# Streptomyces coelicolor SCO4884 (Putative lipoprotein)

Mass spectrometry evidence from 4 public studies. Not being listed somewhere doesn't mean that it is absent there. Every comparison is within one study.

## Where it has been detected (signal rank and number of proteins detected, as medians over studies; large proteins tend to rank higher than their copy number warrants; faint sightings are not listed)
cultured cells; no. 670 of 2000 (3 studies, 190 to 680)

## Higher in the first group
41 h vs 29 h after inoculation (after vs before phosphate depletion), in mycelium of Streptomyces coelicolor M145 from batch fermentations: 5-fold (n=3)
65 h vs 33 h after inoculation (after vs before phosphate depletion), in mycelium of Streptomyces coelicolor M1152 from batch fermentations: 4.4-fold (n=3)
atrA overexpression vs empty vector, both in scbA deletion strain, 27 h, in Streptomyces coelicolor A3(2) scbA deletion strains grown on solid 79NG medium: 1.8-fold (n=3)

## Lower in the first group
M1152 vs M145 at 33 h after inoculation, in mycelium of Streptomyces coelicolor M1152 from batch fermentations vs mycelium of Streptomyces coelicolor M145 from batch fermentations: 3.9-fold (n=3)